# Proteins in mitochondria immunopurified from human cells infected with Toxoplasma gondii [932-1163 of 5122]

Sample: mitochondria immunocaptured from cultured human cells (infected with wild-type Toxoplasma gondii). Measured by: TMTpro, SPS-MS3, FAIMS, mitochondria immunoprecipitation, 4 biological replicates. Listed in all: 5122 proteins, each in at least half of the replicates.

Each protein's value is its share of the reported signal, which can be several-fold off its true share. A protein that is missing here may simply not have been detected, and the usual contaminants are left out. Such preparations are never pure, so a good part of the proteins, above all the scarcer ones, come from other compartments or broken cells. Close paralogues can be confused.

Galectin-1 (LGALS1) [P09382]: 190 ppm; Protein PRRC2C (PRRC2C) [Q9Y520]: 190 ppm; Translation initiation factor IF-2, mitochondrial (MTIF2) [P46199]: 190 ppm; Rhoptry protein ROP1 (TGGT1_309590) [S7W7R3] from Toxoplasma gondii: 190 ppm; Protein Red (IK) [Q13123]: 190 ppm; Uncharacterized protein (TGGT1_213050) [S7VWX2] from Toxoplasma gondii: 190 ppm; Serine beta-lactamase-like protein LACTB, mitochondrial (LACTB) [P83111]: 190 ppm; Small ribosomal subunit protein uS14m (MRPS14) [O60783]: 190 ppm; Succinate--CoA ligase [ADP-forming] subunit alpha, mitochondrial (TGGT1_290600) [A0A125YS59] from Toxoplasma gondii: 190 ppm; L-lactate dehydrogenase B chain (LDHB) [P07195]: 190 ppm; Rho guanine nucleotide exchange factor 2 (ARHGEF2) [Q92974]: 190 ppm; WD repeat domain-containing protein 83 (WDR83) [Q9BRX9]: 190 ppm; DNL-type zinc finger protein (DNLZ) [Q5SXM8]: 190 ppm; Small ribosomal subunit protein bS21m (MRPS21) [P82921]: 190 ppm.
High mobility group nucleosome-binding domain-containing protein 4 (HMGN4) [O00479]: 190 ppm; Transmembrane protein 126A (TMEM126A) [Q9H061]: 190 ppm; DnaJ homolog subfamily C member 3 (DNAJC3) [Q13217]: 190 ppm; Glycerol kinase (GK/GK3) [P32189]: 190 ppm; NF-kappa-B-activating protein (NKAP) [Q8N5F7]: 190 ppm; Mitochondrial inner membrane protein OXA1L (OXA1L) [Q15070]: 190 ppm; Sulfide:quinone oxidoreductase, mitochondrial (SQOR) [Q9Y6N5]: 190 ppm; Signal recognition particle subunit SRP54 (SRP54) [P61011]: 190 ppm; ATP-dependent DNA helicase Q4 (RECQL4) [O94761]: 190 ppm; Protein CUSTOS (CUSTOS) [Q96C57]: 190 ppm; Aldo-keto reductase family 1 member B1 (AKR1B1) [P15121]: 190 ppm; Protein AATF (AATF) [Q9NY61]: 190 ppm; Desmoglein-2 (DSG2) [Q14126]: 180 ppm; FAD-dependent oxidoreductase domain-containing protein 1 (FOXRED1) [Q96CU9]: 180 ppm.
Large ribosomal subunit protein eL21 (RPL21) [P46778]: 180 ppm; Retinol dehydrogenase 13 (RDH13) [Q8NBN7]: 180 ppm; Nucleoside diphosphate kinase (TGGT1_295350) [A0A125YXT7] from Toxoplasma gondii: 180 ppm; Plasminogen receptor (KT) (PLGRKT) [Q9HBL7]: 180 ppm; L-2-hydroxyglutarate dehydrogenase, mitochondrial (L2HGDH) [Q9H9P8]: 180 ppm; Acyl-coenzyme A thioesterase 2, mitochondrial (ACOT2/ACOT1) [P49753]: 180 ppm; Protein PRRC2A (PRRC2A) [P48634]: 180 ppm; Dihydropteridine reductase (QDPR) [P09417]: 180 ppm; Mitochondrial mRNA pseudouridine synthase RPUSD3 (RPUSD3) [Q6P087]: 180 ppm; Eukaryotic translation initiation factor 4B (EIF4B) [P23588]: 180 ppm; Ribosomal protein RPS5 (TGGT1_242330) [A0A125YNF8] from Toxoplasma gondii: 180 ppm; Large subunit GTPase 1 homolog (LSG1) [Q9H089]: 180 ppm; Thiosulfate sulfurtransferase (TST) [Q16762]: 180 ppm; Bystin (BYSL) [Q13895]: 180 ppm.
Peptidyl-tRNA hydrolase (PTRH1) [Q86Y79]: 180 ppm; Ribonuclease P protein subunit p25 (RPP25) [Q9BUL9]: 180 ppm; Dimethyladenosine transferase 2, mitochondrial (TFB2M) [Q9H5Q4]: 180 ppm; Zinc finger protein 787 (ZNF787) [Q6DD87]: 180 ppm; Actin ACT1 (TGGT1_209030) [A0A125YH17] from Toxoplasma gondii: 180 ppm; FACT complex subunit SPT16 (SUPT16H) [Q9Y5B9]: 180 ppm; Selenoprotein H (SELENOH) [Q8IZQ5]: 180 ppm; Staphylococcal nuclease domain-containing protein 1 (SND1) [Q7KZF4]: 180 ppm; Zinc finger CCHC domain-containing protein 17 (ZCCHC17) [Q9NP64]: 180 ppm; Aurora kinase B (AURKB) [Q96GD4]: 180 ppm; X-ray repair cross-complementing protein 6 (XRCC6) [P12956]: 180 ppm; E3 ubiquitin-protein ligase RNF168 (RNF168) [Q8IYW5]: 180 ppm; NFU1 iron-sulfur cluster scaffold homolog, mitochondrial (NFU1) [Q9UMS0]: 180 ppm; Small ribosomal subunit protein uS4 (RPS9) [P46781]: 180 ppm.
RuvB-like 1 (RUVBL1) [Q9Y265]: 180 ppm; 60S acidic ribosomal protein P0 (TGGT1_218410) [A0A125YFP0] from Toxoplasma gondii: 180 ppm; Glutamyl-tRNA(Gln) amidotransferase subunit B, mitochondrial (GATB) [O75879]: 180 ppm; Mitochondrial fission factor (MFF) [Q9GZY8]: 180 ppm; OTU domain-containing protein 3 (OTUD3) [Q5T2D3]: 180 ppm; Large ribosomal subunit protein P2 (RPLP2) [P05387]: 180 ppm; Ribosomal protein RPS9 (TGGT1_248480) [A0A125YWF5] from Toxoplasma gondii: 180 ppm; 2-hydroxyacyl-CoA lyase 1 (HACL1) [Q9UJ83]: 180 ppm; Thyroid hormone receptor-associated protein 3 (THRAP3) [Q9Y2W1]: 170 ppm; Mitofusin-1 (MFN1) [Q8IWA4]: 170 ppm; Cytospin-B (SPECC1) [Q5M775]: 170 ppm; Small ribosomal subunit protein mS40 (MRPS18B) [Q9Y676]: 170 ppm; Programmed cell death 6-interacting protein (PDCD6IP) [Q8WUM4]: 170 ppm; Mitochondrial import receptor subunit TOM6 homolog (TOMM6) [Q96B49]: 170 ppm.
Peroxisomal acyl-coenzyme A oxidase 1 (ACOX1) [Q15067]: 170 ppm; Alveolin domain containing intermediate filament IMC4 (TGGT1_231630) [A0A125YPY9] from Toxoplasma gondii: 170 ppm; Prostaglandin G/H synthase 2 (PTGS2) [P35354]: 170 ppm; Microtubule-actin cross-linking factor 1, isoforms 1/2/3/4/5 (MACF1) [Q9UPN3]: 170 ppm; RNA-binding protein 28 (RBM28) [Q9NW13]: 170 ppm; Protein RCC2 (RCC2) [Q9P258]: 170 ppm; RNA cytosine C(5)-methyltransferase NSUN2 (NSUN2) [Q08J23]: 170 ppm; Ankyrin repeat and LEM domain-containing protein 2 (ANKLE2) [Q86XL3]: 170 ppm; Protein PIGBOS1 (PIGBOS1) [A0A0B4J2F0]: 170 ppm; Guanine nucleotide-binding protein-like 3 (GNL3) [Q9BVP2]: 170 ppm; PCNA-associated factor (PCLAF) [Q15004]: 170 ppm; Inorganic pyrophosphatase (PPA1) [Q15181]: 170 ppm; 2',5'-phosphodiesterase 12 (PDE12) [Q6L8Q7]: 170 ppm; Cell growth-regulating nucleolar protein (LYAR) [Q9NX58]: 170 ppm.
3-oxoacyl-[acyl-carrier-protein] reductase (TGGT1_217740) [S7V1K3] from Toxoplasma gondii: 170 ppm; Mitochondrial inner membrane m-AAA protease component paraplegin (SPG7) [Q9UQ90]: 170 ppm; 40S ribosomal protein S6 (TGGT1_210690) [A0A125YZ10] from Toxoplasma gondii: 170 ppm; Small ribosomal subunit protein mS38 (AURKAIP1) [Q9NWT8]: 170 ppm; Centrosomal protein of 41 kDa (CEP41) [Q9BYV8]: 170 ppm; Mitochondrial import inner membrane translocase subunit Tim10 B (TIMM10B) [Q9Y5J6]: 170 ppm; Small ribosomal subunit protein eS26 (RPS26/RPS26P11) [P62854]: 170 ppm; Ubiquinol-cytochrome c reductase complex assembly factor 6 (UQCC6) [Q69YU5]: 170 ppm; Tetratricopeptide repeat protein 19, mitochondrial (TTC19) [Q6DKK2]: 170 ppm; STING ER exit protein (STEEP1) [Q9H5V9]: 170 ppm; DnaJ homolog subfamily A member 1 (DNAJA1) [P31689]: 170 ppm; Protein adenylyltransferase SelO, mitochondrial (SELENOO) [Q9BVL4]: 170 ppm; Threonine synthase-like 1 (THNSL1) [Q8IYQ7]: 170 ppm; Large ribosomal subunit protein eL8 (RPL7A) [P62424]: 170 ppm.
Iron-sulfur cluster assembly factor IBA57, mitochondrial (IBA57) [Q5T440]: 170 ppm; Protein regulator of cytokinesis 1 (PRC1) [O43663]: 170 ppm; Tropomyosin alpha-4 chain (TPM4) [P67936]: 170 ppm; 26S proteasome regulatory subunit 6A (PSMC3) [P17980]: 170 ppm; Pseudouridylate synthase TRUB1 (TRUB1) [Q8WWH5]: 160 ppm; Malonate--CoA ligase ACSF3, mitochondrial (ACSF3) [Q4G176]: 160 ppm; Oxidoreductase NAD-binding domain-containing protein 1 (OXNAD1) [Q96HP4]: 160 ppm; Polyhomeotic-like protein 2 (PHC2) [Q8IXK0]: 160 ppm; MARCKS-related protein (MARCKSL1) [P49006]: 160 ppm; Cytochrome c oxidase subunit 6B1 (COX6B1) [P14854]: 160 ppm; BAG family molecular chaperone regulator 2 (BAG2) [O95816]: 160 ppm; Ras-related protein Rab-5C (RAB5C) [P51148]: 160 ppm; Galactosylgalactosylxylosylprotein 3-beta-glucuronosyltransferase 3 (B3GAT3) [O94766]: 160 ppm; RRM domain-containing protein (M0QYT0): 160 ppm.
T-complex protein 1 subunit theta (CCT8) [P50990]: 160 ppm; Transmembrane protein (TGGT1_215980) [A0A125YHJ3] from Toxoplasma gondii: 160 ppm; Complex I intermediate-associated protein 30, mitochondrial (NDUFAF1) [Q9Y375]: 160 ppm; KH domain-containing, RNA-binding, signal transduction-associated protein 1 (KHDRBS1) [Q07666]: 160 ppm; N-acetyltransferase ESCO2 (ESCO2) [Q56NI9]: 160 ppm; Synaptosomal-associated protein 29 (SNAP29) [O95721]: 160 ppm; Collagen alpha-1(III) chain (COL3A1) [P02461]: 160 ppm; NADH dehydrogenase [ubiquinone] 1 alpha subcomplex subunit 2 (NDUFA2) [O43678]: 160 ppm; Oligoribonuclease, mitochondrial (REXO2) [Q9Y3B8]: 160 ppm; Ribosome biogenesis protein BOP1 (BOP1) [Q14137]: 160 ppm; Serine/threonine-protein kinase MARK2 (MARK2) [Q7KZI7]: 160 ppm; SAP domain-containing ribonucleoprotein (SARNP) [P82979]: 160 ppm; NADH dehydrogenase [ubiquinone] 1 beta subcomplex subunit 5, mitochondrial (NDUFB5) [O43674]: 160 ppm; Large ribosomal subunit protein eL36 (RPL36) [Q9Y3U8]: 160 ppm.
T-complex protein 1 subunit beta (CCT2) [P78371]: 160 ppm; Ribosome biogenesis protein BMS1 homolog (BMS1) [Q14692]: 160 ppm; Translocon-associated protein subunit delta (SSR4) [P51571]: 160 ppm; Fatty acid CoA ligase Acsl3 (ACSL3) [O95573]: 160 ppm; Procollagen-lysine,2-oxoglutarate 5-dioxygenase 2 (PLOD2) [O00469]: 160 ppm; Kinesin-like protein KIF23 (KIF23) [Q02241]: 160 ppm; Vesicle transport protein SEC20 (BNIP1) [Q12981]: 160 ppm; Ribosomal protein RPL35 (TGGT1_250810) [A0A125YPP2] from Toxoplasma gondii: 160 ppm; Choline dehydrogenase, mitochondrial (CHDH) [Q8NE62]: 160 ppm; Transcriptional repressor p66-beta (GATAD2B) [Q8WXI9]: 160 ppm; Disks large homolog 5 (DLG5) [Q8TDM6]: 160 ppm; Glyceraldehyde-3-phosphate dehydrogenase GAPDH2 (TGGT1_269190) [S7WDK9] from Toxoplasma gondii: 160 ppm; Mitochondrial association factor 1 (TGGT1_220950) [S7ULI1] from Toxoplasma gondii: 150 ppm; Ubiquinol-cytochrome-c reductase complex assembly factor 3 (UQCC3) [Q6UW78]: 150 ppm.
ATP-binding cassette sub-family F member 2 (ABCF2) [Q9UG63]: 150 ppm; Glutaminase kidney isoform, mitochondrial (GLS) [O94925]: 150 ppm; Tyrosine-protein kinase BAZ1B (BAZ1B) [Q9UIG0]: 150 ppm; Dolichyl-diphosphooligosaccharide--protein glycosyltransferase subunit 2 (RPN2) [P04844]: 150 ppm; ER membrane protein complex subunit 2 (EMC2) [Q15006]: 150 ppm; RNA recognition motif-containing protein (TGGT1_262620) [A0A125YHM1] from Toxoplasma gondii: 150 ppm; L-xylulose reductase (DCXR) [Q7Z4W1]: 150 ppm; Endoplasmic reticulum resident protein 44 (ERP44) [Q9BS26]: 150 ppm; ER membrane protein complex subunit 10 (EMC10) [Q5UCC4]: 150 ppm; Glucose-6-phosphate 1-dehydrogenase (G6PD) [P11413]: 150 ppm; Interferon-stimulated 20 kDa exonuclease-like 2 (ISG20L2) [Q9H9L3]: 150 ppm; Small ribosomal subunit protein mS27 (MRPS27) [Q92552]: 150 ppm; Queuine tRNA-ribosyltransferase accessory subunit 2 (QTRT2) [Q9H974]: 150 ppm; Ras-related protein Rab-14 (RAB14) [P61106]: 150 ppm.
Chromobox protein homolog 3 (CBX3) [Q13185]: 150 ppm; Ribosomal protein RPS10 (TGGT1_275810) [A0A125YIP7] from Toxoplasma gondii: 150 ppm; NADH dehydrogenase [ubiquinone] iron-sulfur protein 2, mitochondrial (NDUFS2) [O75306]: 150 ppm; Probable glutathione peroxidase 8 (GPX8) [Q8TED1]: 150 ppm; Lipoyl synthase, mitochondrial (LIAS) [O43766]: 150 ppm; Histone H1 (TGGT1_315570) [S7W1K1] from Toxoplasma gondii: 150 ppm; Peroxidasin homolog (PXDN) [Q92626]: 150 ppm; Centrosomal protein of 170 kDa (CEP170) [Q5SW79]: 150 ppm; Dihydroorotate dehydrogenase (quinone), mitochondrial (DHODH) [Q02127]: 150 ppm; Nucleoside diphosphate kinase 6 (NME6) [O75414]: 150 ppm; Hydroxymethylglutaryl-CoA lyase, mitochondrial (HMGCL) [P35914]: 150 ppm; Zinc finger CCCH domain-containing protein 15 (ZC3H15) [Q8WU90]: 150 ppm; Kinesin-like protein KIF2A (KIF2A) [O00139]: 150 ppm; PX domain-containing protein (TGGT1_262460) [S7W6N6] from Toxoplasma gondii: 150 ppm.
Endoplasmic reticulum membrane protein complex subunit 7 (EMC7) [Q9NPA0]: 150 ppm; Hepatoma-derived growth factor (HDGF) [P51858]: 150 ppm; Eukaryotic translation initiation factor 3 subunit H (TGGT1_251500) [S7UZZ8] from Toxoplasma gondii: 150 ppm; Poly(rC)-binding protein 2 (PCBP2) [Q15366]: 140 ppm; Importin subunit beta-1 (KPNB1) [Q14974]: 140 ppm; DNA polymerase subunit gamma-1 (POLG) [P54098]: 140 ppm; Protein CutA (CUTA) [O60888]: 140 ppm; Stromal interaction molecule 1 (STIM1) [Q13586]: 140 ppm; H/ACA ribonucleoprotein complex subunit 2 (NHP2) [Q9NX24]: 140 ppm; RNA-binding protein 14 (RBM14) [Q96PK6]: 140 ppm; Splicing factor, arginine/serine-rich 19 (SCAF1) [Q9H7N4]: 140 ppm; Polyadenylate-binding protein (TGGT1_224850) [S7UWI4] from Toxoplasma gondii: 140 ppm; Putative microneme protein (TGGT1_208730) [S7UJI5] from Toxoplasma gondii: 140 ppm; 28S rRNA (uridine-N(3))-methyltransferase (SPOUT1) [Q5T280]: 140 ppm.
Evolutionarily conserved signaling intermediate in Toll pathway, mitochondrial (ECSIT) [Q9BQ95]: 140 ppm; Spindle and centriole-associated protein 1 (SPICE1) [Q8N0Z3]: 140 ppm; Large ribosomal subunit protein eL6 (RPL6) [Q02878]: 140 ppm; Dense granule protein DG32 (TGGT1_297880) [A0A125YME3] from Toxoplasma gondii: 140 ppm; Extended synaptotagmin-1 (ESYT1) [Q9BSJ8]: 140 ppm; Ubiquinone biosynthesis O-methyltransferase, mitochondrial (COQ3) [Q9NZJ6]: 140 ppm; CLIP-associating protein 1 (CLASP1) [Q7Z460]: 140 ppm; Serine/threonine-protein kinase RIO2 (RIOK2) [Q9BVS4]: 140 ppm; All trans-polyprenyl-diphosphate synthase PDSS2 (PDSS2) [Q86YH6]: 140 ppm; NADH dehydrogenase [ubiquinone] 1 beta subcomplex subunit 8, mitochondrial (NDUFB8) [O95169]: 140 ppm; Surfeit locus protein 6 (SURF6) [O75683]: 140 ppm; Heme-binding protein 1 (HEBP1) [Q9NRV9]: 140 ppm; Neutral amino acid transporter B(0) (SLC1A5) [Q15758]: 140 ppm; Acyl-CoA-binding domain-containing protein 5 (ACBD5) [Q5T8D3]: 140 ppm.
EF-1 guanine nucleotide exchange domain-containing protein (TGGT1_226410) [S7UX25] from Toxoplasma gondii: 140 ppm; CDK5 regulatory subunit-associated protein 3 (CDK5RAP3) [Q96JB5]: 140 ppm; Large ribosomal subunit protein uL22m (MRPL22) [Q9NWU5]: 140 ppm; Lanosterol 14-alpha demethylase (CYP51A1) [Q16850]: 140 ppm; Protein FAM133B (FAM133B/FAM133A) [Q5BKY9]: 140 ppm; Armadillo repeat-containing X-linked protein 3 (ARMCX3) [Q9UH62]: 140 ppm; Progesterone-induced-blocking factor 1 (PIBF1) [Q8WXW3]: 140 ppm; Cytochrome c oxidase copper chaperone (COX17) [Q14061]: 140 ppm; DNA excision repair protein ERCC-6 (ERCC6) [Q03468]: 140 ppm; Rho GTPase-activating protein 1 (ARHGAP1) [Q07960]: 140 ppm; Scaffold attachment factor B1 (SAFB) [Q15424]: 140 ppm; Large ribosomal subunit protein eL33 (RPL35A) [P18077]: 140 ppm; Eukaryotic porin protein (TGGT1_263300) [A0A125YUJ9] from Toxoplasma gondii: 140 ppm; Phosphoglycerate mutase 1 (PGAM1) [P18669]: 140 ppm.
Ribosomal protein RPL5 (TGGT1_320050) [A0A125YYH7] from Toxoplasma gondii: 140 ppm; Zinc finger protein 638 (ZNF638) [Q14966]: 140 ppm; Mitochondrial tRNA-specific 2-thiouridylase 1 (TRMU) [O75648]: 140 ppm; High mobility group protein B1 (HMGB1/HMGB1P1) [P09429]: 140 ppm; Microtubule-binding protein (TGGT1_249990) [S7V0P7] from Toxoplasma gondii: 140 ppm; Programmed cell death protein 4 (PDCD4) [Q53EL6]: 140 ppm; Four and a half LIM domains protein 2 (FHL2) [Q14192]: 130 ppm; NADH-cytochrome b5 reductase 3 (CYB5R3) [P00387]: 130 ppm; 5-aminolevulinate synthase, non-specific, mitochondrial (ALAS1) [P13196]: 130 ppm; Methyl-CpG-binding protein 2 (MECP2) [P51608]: 130 ppm; Large neutral amino acids transporter small subunit 1 (SLC7A5) [Q01650]: 130 ppm; Protein FAM3C (FAM3C) [Q92520]: 130 ppm; Rab11 family-interacting protein 5 (RAB11FIP5) [Q9BXF6]: 130 ppm; Targeting protein for Xklp2 (TPX2) [Q9ULW0]: 130 ppm.
Metaxin-3 (MTX3) [Q5HYI7]: 130 ppm; Polyglutamine-binding protein 1 (PQBP1) [O60828]: 130 ppm; Metaxin-1 (MTX1) [Q13505]: 130 ppm; 2-methoxy-6-polyprenyl-1,4-benzoquinol methylase, mitochondrial (COQ5) [Q5HYK3]: 130 ppm; SAG-related sequence SRS20A (TGGT1_285870) [S7UNS7] from Toxoplasma gondii: 130 ppm; Golgi integral membrane protein 4 (GOLIM4) [O00461]: 130 ppm; Glutaredoxin-2, mitochondrial (GLRX2) [Q9NS18]: 130 ppm; U4/U6 small nuclear ribonucleoprotein Prp3 (PRPF3) [O43395]: 130 ppm.